# Dmel\CG8993 – GEO01508p1, Drosophila melanogaster

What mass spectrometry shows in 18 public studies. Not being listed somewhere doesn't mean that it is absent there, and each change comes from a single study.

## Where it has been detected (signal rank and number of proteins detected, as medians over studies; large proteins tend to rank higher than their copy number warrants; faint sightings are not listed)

prepupa | #570 of 6900 (1 study)
whole body | #620 of 4300 (2 studies, 480 to 770)
larva | #770 of 5100 (2 studies, 480 to 1100)
flight muscle | #510 of 2200 (1 study)
head | #840 of 5300 (3 studies, 560 to 1800)
testis | #970 of 5700 (1 study)
S2 cells (Drosophila melanogaster with Cricket paralysis virus) | #570 of 1400 (1 study)
S2 cells | #580 of 1400 (1 study)
male accessory gland | #790 of 1500 (1 study)
midgut | #920 of 1400 (3 studies, 840 to 930)
S2R+ cells | #1800 of 4200 (1 study)

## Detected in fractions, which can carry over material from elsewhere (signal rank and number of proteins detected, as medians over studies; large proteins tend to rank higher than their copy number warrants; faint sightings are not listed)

brain, mitochondria | #270 of 2000 (1 study)
L2-4 cells, membranes | #630 of 3900 (1 study)
S2 cells, lipid droplets | #870 of 4100 (1 study)

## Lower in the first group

salm knockdown vs wild type — indirect flight muscles of adult Drosophila melanogaster — 1.6x (n=2)

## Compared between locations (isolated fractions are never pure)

jump muscle vs flight muscle — Drosophila melanogaster — 3.3x lower (n=2)